Oryza sativa Os02g0827300 – Os02g0827300 protein

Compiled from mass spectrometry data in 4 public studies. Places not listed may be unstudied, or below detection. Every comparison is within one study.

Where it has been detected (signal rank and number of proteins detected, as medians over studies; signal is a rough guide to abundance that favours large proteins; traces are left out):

• leaf — rank 3800 of 7500 (3 studies, 3400 to 3900)
• seed — rank 3600 of 6000 (1 study)

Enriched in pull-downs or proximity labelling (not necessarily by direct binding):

• pull-down from GPX1-overexpressing line vs wild type — pull-downs from native extracts of 2-week-old rice seedlings — 3.4× (n=3)